## petC Cytochrome b6-f complex iron-sulfur subunit, chloroplastic, Chlamydomonas reinhardtii

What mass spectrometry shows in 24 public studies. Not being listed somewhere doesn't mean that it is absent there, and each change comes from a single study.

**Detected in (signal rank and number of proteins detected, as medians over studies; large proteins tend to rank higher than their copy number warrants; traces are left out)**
  cultured cells	no. 210 of 2200 (20 studies, middle half 130 to 390)

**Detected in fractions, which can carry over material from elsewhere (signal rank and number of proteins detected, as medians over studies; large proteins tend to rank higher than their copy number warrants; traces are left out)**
  thylakoids, BN-PAGE gel region	no. 8 of 820 (1 study)
  chloroplasts, thylakoid membranes	no. 33 of 380 (1 study)
  cultured cells, thylakoid membranes	no. 64 of 1300 (1 study)
  cultured cells, thylakoids	no. 160 of 2200 (1 study)

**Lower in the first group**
  cultures of Chlamydomonas reinhardtii low-starch strain CC-4325 sta1-1 grown in TAP medium | 0.2 M NaCl for 18 h vs time-matched control without added NaCl | 1.4x (n=2)

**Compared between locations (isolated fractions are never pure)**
  chloroplast membrane fractions from Chlamydomonas reinhardtii cells | low-density membrane vs thylakoid membrane | 56x lower (n=2)